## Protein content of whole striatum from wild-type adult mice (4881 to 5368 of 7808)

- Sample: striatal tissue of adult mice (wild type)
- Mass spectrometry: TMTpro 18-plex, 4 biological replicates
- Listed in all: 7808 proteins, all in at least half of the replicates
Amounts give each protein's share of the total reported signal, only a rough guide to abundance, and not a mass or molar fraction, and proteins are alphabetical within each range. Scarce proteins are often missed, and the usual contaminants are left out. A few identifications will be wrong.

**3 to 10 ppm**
- Aars2, Alanine--tRNA ligase, mitochondrial
- Abca2, ATP-binding cassette sub-family A member 2
- Abcd1, ATP-binding cassette sub-family D member 1
- Abhd4, (Lyso)-N-acylphosphatidylethanolamine lipase
- Abl1, Tyrosine-protein kinase ABL1
- Ablim3, Actin-binding LIM protein 3
- Acbd5, Acyl-CoA-binding domain-containing protein 5
- Actmap, Actin maturation protease
- Adck5, Uncharacterized aarF domain-containing protein kinase 5
- Adcy8, Adenylate cyclase type 8
- Adgra1, Adhesion G protein-coupled receptor A1
- Adgrb2, Adhesion G protein-coupled receptor B2
- Adhfe1, Hydroxyacid-oxoacid transhydrogenase, mitochondrial
- Adora1, Adenosine receptor A1
- Adora2a, Adenosine receptor A2a
- Agpat1, 1-acyl-sn-glycerol-3-phosphate acyltransferase alpha
- Akap8l, A-kinase anchor protein 8-like
- Alg11, GDP-Man:Man(3)GlcNAc(2)-PP-Dol alpha-1,2-mannosyltransferase
- Amfr, E3 ubiquitin-protein ligase AMFR
- Anapc2, Anaphase-promoting complex subunit 2
- Anapc4, Anaphase-promoting complex subunit 4
- Ankib1, Ankyrin repeat and IBR domain-containing protein 1
- Ankrd13d, Ankyrin repeat domain-containing protein 13D
- Ankrd29, Ankyrin repeat domain 29
- Ankrd44, Serine/threonine-protein phosphatase 6 regulatory ankyrin repeat subunit B
- Ano8, Anoctamin-8
- Ap1ar, AP1AR
- Apbb2, Amyloid beta precursor protein binding family B member 2
- Arap2, Arf-GAP with Rho-GAP domain, ANK repeat and PH domain-containing protein 2
- ARHGAP33, ARHGAP33
- Arhgef1, Rho guanine nucleotide exchange factor 1
- Arhgef17, Rho guanine nucleotide exchange factor 17
- Arih2, E3 ubiquitin-protein ligase ARIH2
- Arl1, ADP-ribosylation factor-like protein 1
- Armcx3, Armadillo repeat-containing X-linked protein 3
- Armh3, Armadillo-like helical domain-containing protein 3
- Arxes1, Adipocyte-related X-chromosome expressed sequence 1
- Asic2, Acid-sensing ion channel 2
- Atg12, Ubiquitin-like protein ATG12
- Atg4c, Cysteine protease ATG4C
- Atp11c, Phospholipid-transporting ATPase 11C
- Atp6v1g1, V-type proton ATPase subunit G 1
- Atp9b, Probable phospholipid-transporting ATPase IIB
- Atrx, Transcriptional regulator ATRX
- B3gat3, Galactosylgalactosylxylosylprotein 3-beta-glucuronosyltransferase 3
- B4gat1, Beta-1,4-glucuronyltransferase 1
- Bace1, Beta-secretase 1
- Bag1, BAG family molecular chaperone regulator 1
- Bckdhb, 2-oxoisovalerate dehydrogenase subunit beta, mitochondrial
- Bicd2, Protein bicaudal D homolog 2
- Brinp3, BMP/retinoic acid-inducible neural-specific protein 3
- Bud31, Protein BUD31 homolog
- C1ql3, Complement C1q-like protein 3
- Carmil1, F-actin-uncapping protein LRRC16A
- Ccdc88c, Protein Daple
- Ccdc9, Coiled-coil domain-containing protein 9
- Ccdc91, Coiled-coil domain-containing protein 91
- Ccdc92, Coiled-coil domain-containing protein 92
- Ccs, Copper chaperone for superoxide dismutase
- Cd2ap, CD2-associated protein
- Cd44, CD44 antigen
- Cdc23, Cell division cycle protein 23 homolog
- Cdc27, Cell division cycle protein 27 homolog
- Cep250, Centrosome-associated protein CEP250
- Cep97, Centrosomal protein of 97 kDa
- Cfh, Complement factor H
- Chchd4, Mitochondrial intermembrane space import and assembly protein 40
- Ciao1, Probable cytosolic iron-sulfur protein assembly protein CIAO1
- Clns1a, Methylosome subunit pICln
- Cnot4, CCR4-NOT transcription complex subunit 4
- Cnot9, CCR4-NOT transcription complex subunit 9
- Cntnap5b, Contactin-associated protein like 5-2
- Coch, Cochlin
- Cog5, Conserved oligomeric Golgi complex subunit 5
- Cog7, Conserved oligomeric Golgi complex subunit 7
- Commd3, COMM domain-containing protein 3
- Commd7, COMM domain-containing protein 7
- Coq10a, Coenzyme Q10A
- Coq7, NADPH-dependent 3-demethoxyubiquinone 3-hydroxylase, mitochondrial
- Cox14, Cytochrome c oxidase assembly protein COX14
- Cox4i2, Cytochrome c oxidase subunit 4 isoform 2, mitochondrial
- Cp, Ceruloplasmin
- Cpa3, Mast cell carboxypeptidase A
- Cpsf1, Cleavage and polyadenylation specificity factor subunit 1
- Cpsf3, Cleavage and polyadenylation specificity factor subunit 3
- Creb1, Cyclic AMP-responsive element-binding protein 1
- Cspg4, Chondroitin sulfate proteoglycan 4
- Ctbs, Di-N-acetylchitobiase
- Ctps2, CTP synthase 2
- Ctsf, Cathepsin F
- Ctsz, Cathepsin Z
- Cttnbp2nl, CTTNBP2 N-terminal-like protein
- Cutc, Copper homeostasis protein cutC homolog
- Cux1, Protein CASP
- Cwc15, Spliceosome-associated protein CWC15 homolog
- Cybc1, Cytochrome b-245 chaperone 1
- Cyp2j9, unspecific monooxygenase
- Cyp51a1, Lanosterol 14-alpha demethylase
- Dcxr, L-xylulose reductase
- Ddt
- Dennd1b, DENN domain-containing protein 1B
- Dennd5a, DENN domain-containing protein 5A
- Depdc5, GATOR1 complex protein DEPDC5
- Dglucy, D-glutamate cyclase, mitochondrial
- Dhrs13, Dehydrogenase/reductase SDR family member 13
- Dis3, Exosome complex exonuclease RRP44
- Dnah7b, Dynein, axonemal, heavy chain 7B
- Dnajc10, DnaJ homolog subfamily C member 10
- Dnajc2, DnaJ homolog subfamily C member 2
- Dock5, Dedicator of cytokinesis protein 5
- Dpm1, Dolichol-phosphate mannosyltransferase subunit 1
- Dvl1, Segment polarity protein dishevelled homolog DVL-1
- Dvl3, Segment polarity protein dishevelled homolog DVL-3
- Dym, Dymeclin
- Dync2i2, Cytoplasmic dynein 2 intermediate chain 2
- Ecel1, Endothelin-converting enzyme-like 1
- Edc3, Enhancer of mRNA-decapping protein 3
- Eef1akmt1, EEF1A lysine methyltransferase 1
- Eif2a, Eukaryotic translation initiation factor 2A
- Eif2b4, Translation initiation factor eIF2B subunit delta
- Elapor2, Endosome/lysosome-associated apoptosis and autophagy regulator family member 2
- Elmod2, ELMO domain-containing protein 2
- Elovl5, Very long chain fatty acid elongase 5
- Emc3, ER membrane protein complex subunit 3
- Eml6, Echinoderm microtubule-associated protein-like 6
- Endog, Endonuclease G, mitochondrial
- Enpp5, Ectonucleotide pyrophosphatase/phosphodiesterase family member 5
- Entpd5, Ectonucleoside triphosphate diphosphohydrolase 5
- Eny2, Transcription and mRNA export factor ENY2
- Erg28, Ergosterol biosynthetic protein 28 homolog
- Ergic3, Endoplasmic reticulum-Golgi intermediate compartment protein 3
- Etnppl, Ethanolamine-phosphate phospho-lyase
- Exosc9, Exosome complex component RRP45
- Fam184a, Family with sequence similarity 184, member A
- Fam185a, Protein FAM185A
- Fam234a, Protein FAM234A
- Fam241b, Protein FAM241B
- Fam50b, Protein FAM50B
- Fanci, Fanconi anemia group I protein homolog
- Fbxl4, F-box/LRR-repeat protein 4
- Fbxo44, F-box only protein 44
- Fbxo6, F-box only protein 6
- Fdx2, Ferredoxin-2, mitochondrial
- Fez1, Fasciculation and elongation protein zeta-1
- Fgd6, FYVE, RhoGEF and PH domain-containing protein 6
- Fgf1, Fibroblast growth factor 1
- Fhip2a, FHF complex subunit HOOK interacting protein 2A
- Fig4, Polyphosphoinositide phosphatase
- Fkbpl, FK506-binding protein-like
- Foxo1, Forkhead box protein O1
- Foxred1, FAD-dependent oxidoreductase domain-containing protein 1
- Frmd4a, FERM domain-containing protein 4A
- Frmd8, FERM domain-containing protein 8
- Fto, Alpha-ketoglutarate-dependent dioxygenase FTO
- Gadd45gip1, Large ribosomal subunit protein mL64
- Galnt17, Polypeptide N-acetylgalactosaminyltransferase 17
- Galnt2, Polypeptide N-acetylgalactosaminyltransferase 2
- Gan, Gigaxonin
- Gar1, H/ACA ribonucleoprotein complex subunit 1
- Gatm, Glycine amidinotransferase, mitochondrial
- Gbp7, Guanylate-binding protein 7
- Gch1, GTP cyclohydrolase 1
- Gdpd5, Glycerophosphodiester phosphodiesterase domain-containing protein 5
- Gemin5, Gem-associated protein 5
- Gfer, FAD-linked sulfhydryl oxidase ALR
- Gfm2, Ribosome-releasing factor 2, mitochondrial
- Gfod2, Glucose-fructose oxidoreductase domain-containing protein 2
- Gfus, GDP-L-fucose synthase
- Ggt1, Glutathione hydrolase 1 proenzyme
- Glb1, Beta-galactosidase
- Glmn, Glomulin
- Glra2, Glycine receptor subunit alpha-2
- Glyr1, Cytokine-like nuclear factor N-PAC
- Gm21992, Predicted gene 21992
- Gm42957, Predicted gene 42957
- Gm49711, Predicted gene, 49711
- Gm61593, Laidx
- Golga5, Golgin subfamily A member 5
- Golm2, Protein GOLM2
- Gpc6, Glypican-6
- Grsf1, G-rich sequence factor 1
- Gtf2f2, General transcription factor IIF subunit 2
- Hacl1, 2-hydroxyacyl-CoA lyase 1
- Hdac5, Histone deacetylase 5
- Hddc2, 5'-deoxynucleotidase HDDC2
- Hectd3, E3 ubiquitin-protein ligase HECTD3
- Hmgn5, High mobility group nucleosome-binding domain-containing protein 5
- Hmmr, Hyaluronan mediated motility receptor
- Hsd17b7, 3-keto-steroid reductase/17-beta-hydroxysteroid dehydrogenase 7
- Htra1, Serine protease HTRA1
- Hypk, Huntingtin-interacting protein K
- Igsf9b, Protein turtle homolog B
- Ipo11, Importin-11
- Irgm1, Immunity-related GTPase family M protein 1
- Islr2, Immunoglobulin superfamily containing leucine-rich repeat protein 2
- Jmy, Junction-mediating and -regulatory protein
- Kbtbd2, MKIAA1489 protein
- Kbtbd6, BTB domain-containing protein
- Kcnb2, Potassium voltage-gated channel subfamily B member 2
- Kcnc2, Voltage-gated potassium channel KCNC2
- Kcne5, Potassium voltage-gated channel subfamily E regulatory beta subunit 5
- Kcnh1, Voltage-gated delayed rectifier potassium channel KCNH1
- Kcnj11, ATP-sensitive inward rectifier potassium channel 11
- Kctd4, BTB/POZ domain-containing protein KCTD4
- Kirrel3, Kin of IRRE-like protein 3
- Klhdc7a, Kelch domain-containing protein 7A
- Klhl22, Kelch-like protein 22
- Kndc1, Kinase non-catalytic C-lobe domain-containing protein 1
- Lgals1, Galectin-1
- Lingo3, Leucine-rich repeat and immunoglobulin-like domain-containing nogo receptor-interacting protein 3
- Lmbrd1, Lysosomal cobalamin transport escort protein LMBD1
- Lpar1, Lysophosphatidic acid receptor 1
- Lpcat3, Lysophospholipid acyltransferase 5
- Lpp, Lipoma-preferred partner homolog
- Lrrc28, Leucine-rich repeat-containing protein 28
- Lrrk1, Leucine-rich repeat serine/threonine-protein kinase 1
- Lrrtm3, Leucine-rich repeat transmembrane neuronal protein 3
- Lrsam1, E3 ubiquitin-protein ligase LRSAM1
- Lsm6, U6 snRNA-associated Sm-like protein LSm6
- Lyrm7, Complex III assembly factor LYRM7
- Lysmd1, LysM and putative peptidoglycan-binding domain-containing protein 1
- Macrod1, ADP-ribose glycohydrolase MACROD1
- Maea, E3 ubiquitin-protein transferase MAEA
- Magt1, Dolichyl-diphosphooligosaccharide--protein glycosyltransferase subunit MAGT1
- Map3k10, Mitogen-activated protein kinase kinase kinase 10
- Map3k12, Mitogen-activated protein kinase kinase kinase 12
- Map3k13, Mitogen-activated protein kinase kinase kinase 13
- Map3k15, Mitogen-activated protein kinase kinase kinase 15
- Map4k5, Mitogen-activated protein kinase kinase kinase kinase 5
- Mast4, Microtubule-associated serine/threonine-protein kinase 4
- Matn4, Matrilin-4
- Mbd3, Methyl-CpG-binding domain protein 3
- Mdga2, MAM domain-containing glycosylphosphatidylinositol anchor protein 2
- Mef2d, Myocyte-specific enhancer factor 2D
- Mertk, Tyrosine-protein kinase Mer
- Mettl13, eEF1A lysine and N-terminal methyltransferase
- Mib2, E3 ubiquitin-protein ligase MIB2
- Mical2, [F-actin]-monooxygenase MICAL2
- Mindy1, Ubiquitin carboxyl-terminal hydrolase MINDY-1
- Mipep, Mitochondrial intermediate peptidase
- Mkrn2, E3 ubiquitin-protein ligase makorin-2
- Mmaa, Methylmalonic aciduria type A homolog, mitochondrial
- Mmgt1, ER membrane protein complex subunit 5
- Mospd2, Motile sperm domain-containing protein 2
- Mrpl16, Large ribosomal subunit protein uL16m
- Mrpl30, Large ribosomal subunit protein uL30m
- Mrpl38, Large ribosomal subunit protein mL38
- Mrpl39, Large ribosomal subunit protein mL39
- Mrpl48, Large ribosomal subunit protein mL48
- Mrpl57, Large ribosomal subunit protein mL63
- Mrps18a, Large ribosomal subunit protein mL66
- Mrps6, Small ribosomal subunit protein bS6m
- Msi2, RNA-binding protein Musashi homolog 2
- Msto1, Protein misato homolog 1
- Mtcl2, Microtubule cross-linking factor 2
- Mtmr12, Myotubularin-related protein 12
- Mtss1, Protein MTSS 1
- Mup1, Major urinary protein 1
- Mup11, Major urinary protein 11
- Naa35, N-alpha-acetyltransferase 35, NatC auxiliary subunit
- Napepld, N-acyl-phosphatidylethanolamine-hydrolyzing phospholipase D
- Naprt, Nicotinate phosphoribosyltransferase
- Nars2, Asparaginyl-tRNA synthetase
- Ndufaf3, NADH dehydrogenase [ubiquinone] 1 alpha subcomplex assembly factor 3
- Ndufaf6, NADH dehydrogenase (ubiquinone) complex I, assembly factor 6
- Ndufaf7, Protein arginine methyltransferase NDUFAF7, mitochondrial
- Nelfb, Negative elongation factor B
- Nf2, Merlin
- Nhlrc2, NHL repeat-containing protein 2
- Nipbl, Nipped-B-like protein
- Nlrp4a, NACHT, LRR and PYD domains-containing protein 4A
- Nop56, Nucleolar protein 56
- Npc2, NPC intracellular cholesterol transporter 2
- Nrbf2, Nuclear receptor-binding factor 2
- Nrp1, Neuropilin-1
- Nt5c1a, Cytosolic 5'-nucleotidase 1A
- Nubpl, Iron-sulfur cluster transfer protein NUBPL
- Nudt18, 8-oxo-dGDP phosphatase NUDT18
- Nufip2, FMR1-interacting protein NUFIP2
- Nup153, Nuclear pore complex protein Nup153
- Nup88, Nuclear pore complex protein Nup88
- Odr4, Protein odr-4 homolog
- Osbpl11, Oxysterol-binding protein-related protein 11
- Osgep, tRNA N6-adenosine threonylcarbamoyltransferase
- Ostf1, Osteoclast-stimulating factor 1
- Otud4, OTU domain-containing protein 4
- P0C913, Overexpressed in colon carcinoma 1 protein homolog
- P2ry12, P2Y purinoceptor 12
- Pak5, Serine/threonine-protein kinase PAK 5
- Pam16, Mitochondrial import inner membrane translocase subunit TIM16
- Panx2, Pannexin-2
- Pard3, Partitioning defective 3 homolog
- Pbxip1, Pre-B-cell leukemia transcription factor-interacting protein 1
- Pcdhgc4, Protocadherin gamma C4
- Pcid2, PCI domain-containing protein 2
- Pcsk1, Neuroendocrine convertase 1
- Pcyt1b, Choline-phosphate cytidylyltransferase B
- Pdcd4, Programmed cell death protein 4
- Pdcl, Phosducin-like protein
- Pde11a, Dual 3',5'-cyclic-AMP and -GMP phosphodiesterase 11A
- Pdlim1, PDZ and LIM domain protein 1
- Pdpn, Podoplanin
- Peak1, Inactive tyrosine-protein kinase PEAK1
- Pelo, Protein pelota homolog
- Pelp1, Proline-, glutamic acid- and leucine-rich protein 1
- Penk, Proenkephalin-A
- Pex11b, Peroxisomal membrane protein 11B
- Pgs1, CDP-diacylglycerol--glycerol-3-phosphate 3-phosphatidyltransferase, mitochondrial
- Phkg1, Phosphorylase b kinase gamma catalytic chain, skeletal muscle/heart isoform
- Phlda3, Pleckstrin homology-like domain family A member 3
- Phospho1, Phosphoethanolamine/phosphocholine phosphatase
- Pigu, GPI-anchor transamidase component PIGU
- Pik3cd, Phosphatidylinositol-4,5-bisphosphate 3-kinase
- Pik3r2, Phosphatidylinositol 3-kinase regulatory subunit beta
- Pja2, E3 ubiquitin-protein ligase Praja-2
- Pld1, Phospholipase D1
- Pld2, Phospholipase D2
- Plekhb1, Pleckstrin homology domain-containing family B member 1
- Plxdc1, Plexin domain-containing protein 1
- Podxl2, Podocalyxin-like protein 2
- Polg, DNA polymerase subunit gamma-1
- Polr2b, DNA-directed RNA polymerase II subunit RPB2
- Pon2, Serum paraoxonase/arylesterase 2
- Ppcs, Phosphopantothenate--cysteine ligase
- Ppip5k2, Inositol hexakisphosphate and diphosphoinositol-pentakisphosphate kinase 2
- Ppm1m, Protein phosphatase 1M
- Ppp1r16a, Protein phosphatase 1 regulatory subunit 16A
- Ppp1r1a, Protein phosphatase 1 regulatory subunit 1A
- Ppp1r3f, Protein phosphatase 1 regulatory subunit 3F
- Ppp4r2, Serine/threonine-protein phosphatase 4 regulatory subunit 2
- Prex2, Phosphatidylinositol 3,4,5-trisphosphate-dependent Rac exchanger 2 protein
- Prkg2, cGMP-dependent protein kinase
- Prkra, Interferon-inducible double-stranded RNA-dependent protein kinase activator A
- Prmt3, Protein arginine N-methyltransferase 3
- Prpf31, U4/U6 small nuclear ribonucleoprotein Prp31
- Psmf1, Proteasome inhibitor PI31 subunit
- Ptcd2, Pentatricopeptide repeat-containing protein 2, mitochondrial
- Ptpn4, Tyrosine-protein phosphatase non-receptor type 4
- Ptprr, Receptor-type tyrosine-protein phosphatase R
- Pym1, Partner of Y14 and mago
- Q8BIQ7, SAP domain-containing protein
- Q8BN57, Protein C3orf33 homolog
- Rabep2, Rab GTPase-binding effector protein 2
- Rabepk, Rab9 effector protein with kelch motifs
- Rabif, Guanine nucleotide exchange factor MSS4
- Rabl3, Rab-like protein 3
- Rasd2, GTP-binding protein Rhes
- Rbbp6, E3 ubiquitin-protein ligase RBBP6
- Rbm26, RNA-binding protein 26
- Rcc1, Regulator of chromosome condensation
- Rcor2, REST corepressor 2
- Rdh13, Retinol dehydrogenase 13
- Rer1, Protein RER1
- Rfesd, Rieske domain-containing protein
- Ric8b, Chaperone Ric-8B
- Rims3, Regulating synaptic membrane exocytosis protein 3
- Ripor1, Rho family-interacting cell polarization regulator 1
- Rmdn2, Regulator of microtubule dynamics protein 2
- Rnf25, E3 ubiquitin-protein ligase RNF25
- Rpa1, Replication protein A 70 kDa DNA-binding subunit
- Rpa2, Replication protein A 32 kDa subunit
- Rpgr, X-linked retinitis pigmentosa GTPase regulator
- Rprd1a, Regulation of nuclear pre-mRNA domain-containing protein 1A
- Rpusd2, Pseudouridylate synthase RPUSD2
- Rsf1, Remodeling and spacing factor 1
- Samhd1, Deoxynucleoside triphosphate triphosphohydrolase SAMHD1
- Saraf, Store-operated calcium entry-associated regulatory factor
- Scg5, Neuroendocrine protein 7B2
- Scly, Selenocysteine lyase
- Sdc2, Syndecan-2
- Sdr39u1, Epimerase family protein SDR39U1
- Sec11a, Signal peptidase complex catalytic subunit SEC11A
- Sec11c, Signal peptidase complex catalytic subunit SEC11C
- Seh1l, Nucleoporin SEH1
- Selenoo, Protein adenylyltransferase SelO, mitochondrial
- Sfr1, Swi5-dependent recombination DNA repair protein 1 homolog
- Sfswap, Splicing factor, suppressor of white-apricot homolog
- Sgsm2, Small G protein signaling modulator 2
- Shb, SH2 domain-containing adapter protein B
- Shisa6, Protein shisa-6
- Skic3, Superkiller complex protein 3
- Slc13a5, Na(+)/citrate cotransporter
- Slc25a24, Mitochondrial adenyl nucleotide antiporter SLC25A24
- Slc33a1, Acetyl-coenzyme A transporter 1
- Slc5a3, Sodium/myo-inositol cotransporter
- Slco1c1, Solute carrier organic anion transporter family member 1C1
- Slitrk5, SLIT and NTRK-like protein 5
- Smim20, Small integral membrane protein 20
- Smpd4, Sphingomyelin phosphodiesterase 4
- Snx13, Sorting nexin-13
- Snx15, Sorting nexin-15
- Snx18, Sorting nexin
- Snx32, Sorting nexin-32
- Snx7, Sorting nexin-7
- Sos2, Son of sevenless homolog 2
- Spata13, Spermatogenesis-associated protein 13
- Spg21, Maspardin
- Spin1, Spindlin-1
- Spire2, Protein spire homolog 2
- Spry2, Protein sprouty homolog 2
- Sra1, Steroid receptor RNA activator 1
- Srek1, Splicing regulatory glutamine/lysine-rich protein 1
- Srp9, Signal recognition particle 9 kDa protein
- St8sia3, Alpha-N-acetylneuraminate alpha-2,8-sialyltransferase ST8SIA3
- Stag2, Cohesin subunit SA-2
- Stat1, Signal transducer and activator of transcription 1
- Stau1, Double-stranded RNA-binding protein Staufen homolog 1
- Stau2, Double-stranded RNA-binding protein Staufen homolog 2
- Strada, STE20-related kinase adapter protein alpha
- Strbp, Spermatid perinuclear RNA-binding protein
- Stx17, Syntaxin-17
- Sugp2, SURP and G-patch domain-containing protein 2
- Suox, Sulfite oxidase, mitochondrial
- Sympk, Symplekin
- Tab1, TGF-beta-activated kinase 1 and MAP3K7-binding protein 1
- Tab3, TGF-beta-activated kinase 1 and MAP3K7-binding protein 3
- Tbc1d10a, TBC1 domain family member 10A
- Tbc1d22b, TBC1 domain family, member 22B
- Tcf25, Ribosome quality control complex subunit TCF25
- Tdrd7, Tudor domain-containing protein 7
- Tex264, Testis-expressed protein 264 homolog
- Tfip11, Tuftelin-interacting protein 11
- Thtpa, Thiamine-triphosphatase
- Timm8b, Mitochondrial import inner membrane translocase subunit Tim8 B
- Timp2, Metalloproteinase inhibitor 2
- Tmco1, Calcium load-activated calcium channel
- Tmed8, Protein TMED8
- Tmem132a, Transmembrane protein 132A
- Tmem178b, Transmembrane protein 178B
- Tmem181a, Transmembrane protein 181A
- Tmem19, Transmembrane protein 19
- Tmem222, Transmembrane protein 222
- Tmem41b, Transmembrane protein 41B
- Tmem68, DGAT1/2-independent enzyme synthesizing storage lipids
- Tmem9, Proton-transporting V-type ATPase complex assembly regulator TMEM9
- Tmf1, TATA element modulatory factor
- Top2a, DNA topoisomerase 2-alpha
- Tp53bp2, Apoptosis-stimulating of p53 protein 2
- Tph2, Tryptophan 5-hydroxylase 2
- Trmt6, tRNA (adenine(58)-N(1))-methyltransferase non-catalytic subunit TRM6
- Trpm3, Transient receptor potential M3 protein beta 1 variant
- Tsga10, Testis-specific gene 10 protein
- Tspan3, Tetraspanin-3
- Tspan6, Tetraspanin-6
- Tspan9, Tetraspanin-9
- Tspyl4, Testis-specific Y-encoded-like protein 4
- Ttc37, MKIAA0372 protein
- Ttl, Tubulin--tyrosine ligase
- Ttpal, Alpha-tocopherol transfer protein-like
- Tubgcp6, Gamma-tubulin complex component 6
- Tusc2, Tumor suppressor candidate 2
- Txlng, Gamma-taxilin
- Txndc17, Thioredoxin domain-containing protein 17
- Tyro3, Tyrosine-protein kinase receptor TYRO3
- Ube2e1, Ubiquitin-conjugating enzyme E2 E1
- Ube2e3, Ubiquitin-conjugating enzyme E2 E3
- Ube2q2, Ubiquitin-conjugating enzyme E2 Q2
- Ubr3, E3 ubiquitin-protein ligase UBR3
- uc007ggu.2
- Uck2, Uridine-cytidine kinase 2
- Uevld, Ubiquitin-conjugating enzyme E2 variant 3
- Ulk1, Serine/threonine-protein kinase ULK1
- Uprt, Uracil phosphoribosyltransferase homolog
- Usp12, Ubiquitin carboxyl-terminal hydrolase 12
- Usp35, Ubiquitin-specific peptidase 35
- Vamp4, Vesicle-associated membrane protein 4
- Vav3, Guanine nucleotide exchange factor VAV3
- Vps37a, Vacuolar protein sorting-associated protein 37A
- Vrk1, Serine/threonine-protein kinase VRK1
- Vsir, V-type immunoglobulin domain-containing suppressor of T-cell activation
- Vstm2l, V-set and transmembrane domain-containing protein 2-like protein
- Wars2, Tryptophan--tRNA ligase, mitochondrial
- Wdr17, WD repeat domain 17
- Wdr91, WD repeat-containing protein 91
- Wwc1, Protein KIBRA
- Wwox, WW domain-containing oxidoreductase
- Xpnpep3, Xaa-Pro aminopeptidase 3
- Xpo6, Exportin-6
- Xrn1, 5'-3' exoribonuclease 1
- Yju2, Splicing factor YJU2
- Zdbf2, DBF4-type zinc finger-containing protein 2 homolog
- Zdhhc2, Palmitoyltransferase ZDHHC2
- Zdhhc20, Palmitoyltransferase ZDHHC20
- Zfand1, AN1-type zinc finger protein 1
- Zfand2b, AN1-type zinc finger protein 2B
- Zfp638, RRM domain-containing protein
- Zpr1, Zinc finger protein ZPR1
- Zswim8, Zinc finger SWIM domain-containing protein 8